**Arabidopsis thaliana APL2 (Glucose-1-phosphate adenylyltransferase large subunit 2, chloroplastic)**

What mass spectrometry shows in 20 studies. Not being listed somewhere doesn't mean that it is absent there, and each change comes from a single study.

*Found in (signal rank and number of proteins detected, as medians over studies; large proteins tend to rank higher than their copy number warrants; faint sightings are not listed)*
embryo: no. 320 of 1900 (1 study)
seed: no. 2600 of 7800 (1 study)
cell suspension culture: no. 2200 of 4800 (1 study)
seedling: no. 2600 of 4700 (9 studies, middle half 2000 to 3200)
shoot: no. 2800 of 4100 (2 studies, 2600 to 3000)
root: no. 3400 of 5700 (2 studies, 2500 to 4300)
whole plant: no. 4400 of 7700 (2 studies, 2300 to 6400)

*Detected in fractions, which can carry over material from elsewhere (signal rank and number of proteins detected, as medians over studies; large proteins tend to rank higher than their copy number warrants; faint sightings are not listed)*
cell suspension culture, soluble fraction: no. 1600 of 6000 (1 study)

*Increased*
carbon starvation vs control with carbon, in atg7 knockout [Arabidopsis thaliana plants]: 1.6x (n=4)

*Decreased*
pNHP1 line vs wild type [leaves of 28-day-old Arabidopsis thaliana plants]: 1.5x (n=3)
Cvi-0 vs Col-0, imbibed seeds, monosomal fraction [seeds of Arabidopsis thaliana accession Cvi-0 vs seeds of Arabidopsis thaliana accession Col-0]: 6.2x (n=3)
Cvi-0 vs Col-0, imbibed seeds, polysomal fraction [seeds of Arabidopsis thaliana accession Cvi-0 vs seeds of Arabidopsis thaliana accession Col-0]: 4.6x (n=3)